Title: ADMA

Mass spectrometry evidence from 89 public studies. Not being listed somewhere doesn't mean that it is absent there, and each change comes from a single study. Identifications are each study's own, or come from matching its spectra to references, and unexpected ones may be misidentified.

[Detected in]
- blood plasma (Homo sapiens)	10 studies
- blood serum (Homo sapiens)	6 studies
- blood plasma (Mus musculus)	6 studies
- blood serum (Mus musculus)	6 studies
- gastrocnemius muscle (Mus musculus)	4 studies
- liver (Mus musculus)	4 studies
- feces (Homo sapiens)	3 studies
- left ventricle (Homo sapiens)	3 studies
- feces (Mus musculus)	3 studies
- heart (Mus musculus)	3 studies
- urine (Homo sapiens)	2 studies
- right ventricle (Homo sapiens)	2 studies
- cecal contents (Mus musculus)	2 studies
- frontal cortex (Mus musculus)	2 studies
- blood serum (Rattus norvegicus)	2 studies
- cultured cells (Saccharomyces cerevisiae)	2 studies
- feces (microbial community with Homo sapiens)	2 studies
- blood serum (Bos taurus)	1 study
- whole animal (Caenorhabditis elegans)	1 study
- latex (Hevea brasiliensis)	1 study
- liver (Homo sapiens)	1 study
- pluripotent stem cells (Homo sapiens)	1 study
- thyroid (Homo sapiens)	1 study
- K562 cells (Homo sapiens)	1 study
- tear fluid (Homo sapiens)	1 study
- U2OS cells (Homo sapiens)	1 study
- T cells (Homo sapiens)	1 study
- iPSC-derived microglia (Homo sapiens)	1 study
- vitreous humor (Homo sapiens)	1 study
- IMR-90 cells (Homo sapiens)	1 study
- right atrium (Homo sapiens)	1 study
- SEM cells (Homo sapiens)	1 study
- NALM-6 cells (Homo sapiens)	1 study
- cecal contents (Mesocricetus auratus)	1 study
- gut (Mus musculus)	1 study
- bone marrow (Mus musculus)	1 study
- feces (Mus musculus with Bacteroides acidifaciens)	1 study
- feces (Mus musculus with Clostridia)	1 study
- feces (Mus musculus with Escherichia coli)	1 study
- hypothalamus (Mus musculus)	1 study
- nucleus accumbens (Mus musculus)	1 study
- small intestine contents (Mus musculus)	1 study
- colon (Mus musculus)	1 study
- spleen (Mus musculus)	1 study
- lung (Mus musculus)	1 study
- skeletal muscle (tibialis anterior) (Mus musculus)	1 study
- skeletal muscle (upper arm) (Mus musculus)	1 study
- 4T1 cells (Mus musculus)	1 study
- cecum (Mus musculus)	1 study
- cecum (Mus musculus with microbial community)	1 study
- MEL cells (Mus musculus)	1 study
- cerebrospinal fluid (Mus musculus)	1 study
- kidney (Mus musculus)	1 study
- brain (Mus musculus)	1 study
- astrocytes (Mus musculus)	1 study
- blood serum (Oncorhynchus mykiss)	1 study
- infected red blood cells (Plasmodium falciparum with Homo sapiens)	1 study
- cecum (Rattus norvegicus)	1 study
- blood plasma (Rattus norvegicus)	1 study
- hippocampus (Rattus norvegicus)	1 study
- cortex (Rattus norvegicus)	1 study
- hypothalamus (Rattus norvegicus)	1 study
- gastrocnemius muscle (Rattus norvegicus)	1 study
- skeletal muscle (vastus lateralis) (Rattus norvegicus)	1 study
- heart (Rattus norvegicus)	1 study
- kidney (Rattus norvegicus)	1 study
- adrenal gland (Rattus norvegicus)	1 study
- colon (Rattus norvegicus)	1 study
- spleen (Rattus norvegicus)	1 study
- ovary (Rattus norvegicus)	1 study
- lung (Rattus norvegicus)	1 study
- small intestine (Rattus norvegicus)	1 study
- liver (Rattus norvegicus)	1 study
- white adipose tissue (Rattus norvegicus)	1 study
- vena cava (Rattus norvegicus)	1 study
- gut (microbial community with Mus musculus)	1 study
- small intestine contents (microbial community with Mus musculus)	1 study
- cecal contents (microbial community with Mus musculus)	1 study
- feces (microbial community with Mus musculus)	1 study

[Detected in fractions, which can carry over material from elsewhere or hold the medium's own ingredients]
- HT-29 cells, culture medium (Homo sapiens)	1 study
- Caco-2 cells, culture medium (Homo sapiens)	1 study
- culture medium (Homo sapiens)	1 study
- HEC-1-A cells, culture medium (Streptococcus pyogenes with Homo sapiens)	1 study
- cultured cells, culture medium (Veillonella parvula)	1 study

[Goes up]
- serum of human adults; sepsis-induced indirect ARDS vs non-ARDS controls: 2.3-fold (n=30)
- cecal contents of C57BL/6 mice; DSS colitis (1.5% DSS for 5 days) vs control: 9.5-fold (n=5)
- cecal contents of specific-pathogen-free female BALB/c mice; fiber-rich diet vs fiber-free diet: 3.3-fold (n=4)
- cecal contents of BALB/c mice colonized with a 14-member synthetic human gut microbiota; fiber-rich vs fiber-free diet, both colonized with 14SM: 1.9-fold (n=4)
- cecal contents of BALB/c mice colonized with a 14-member synthetic human gut microbiota vs cecal contents of germ-free BALB/c mice; 14SM colonization vs germ-free, both on fiber-free diet: 3.2-fold (n=4)
- cecal contents of BALB/c mice colonized with a 14-member synthetic human gut microbiota vs cecal contents of germ-free BALB/c mice; 14SM colonization vs germ-free, both on fiber-rich diet: 5.7-fold (n=4)
- met6 knockout Saccharomyces cerevisiae CEN.PK cells; 15 h methionine removal vs 0 h (methionine-supplemented): 4.5-fold (n=3)
- SAM1 SAM2 double-knockout Saccharomyces cerevisiae cells (CEN.PK); 15 h after SAM withdrawal vs 0 h: 3.2-fold (n=3)
- complete vascular smooth muscle cell growth medium vs complete vascular smooth muscle cell growth medium, not exposed to cells; medium conditioned 24 h by pulmonary artery smooth muscle cells vs fresh growth medium: 1.5-fold (n=3)
- human stool samples; Crohn's disease vs non-IBD controls: 2.5-fold (n=56)
- gastrocnemius muscle of 4-month-old male C57BL/6J mice; Lewis lung carcinoma tumor-bearing vs control: 1.7-fold (n=4)
- liver tissue of patients with intrahepatic cholangiocarcinoma; intrahepatic cholangiocarcinoma tumor vs surrounding non-tumor tissue: 2.3-fold (n=6)
- liver of C57BL/6 mice; day 1 vs day 7 after birth: 2-fold (n=3)
- human NALM6 leukemia cells; BCS vs vehicle: 1.9-fold (n=3)
- spleen of mice; 10 Gy irradiation vs not irradiated, both iron-infused: 2.1-fold (n=5)
- spleen of mice; 11 Gy irradiation vs not irradiated, both iron-infused: 1.9-fold (n=5)
- whole Caenorhabditis elegans worms; fasting for 4 hours vs fed ad libitum: 2.9-fold (n=3)

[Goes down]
- SAM1 SAM2 double-knockout Saccharomyces cerevisiae cells (CEN.PK); 2 h after SAM withdrawal vs 0 h: 1.8-fold (n=3)
- feces of germ-free C57BL/6 mice; Escherichia coli colonization vs germ-free: 2.8-fold (n=3)
- feces of adult male C57BL/6 mice; specific pathogen free microbiota vs germ-free: 1.9-fold (n=6)
- gastrocnemius muscle of 11-week-old male C57BL/6J mice; 7 days hindlimb immobilization vs control: 1.8-fold (n=4)
- gastrocnemius muscle of 4-month-old male C57BL/6J mice; 48 h fasting vs control: 1.7-fold (n=4)
- liver of C57BL/6 mice; day 21 vs day 7 after birth: 2.9-fold (n=5)
- liver of C57BL/6 mice; day 28 vs day 7 after birth: 5.1-fold (n=5)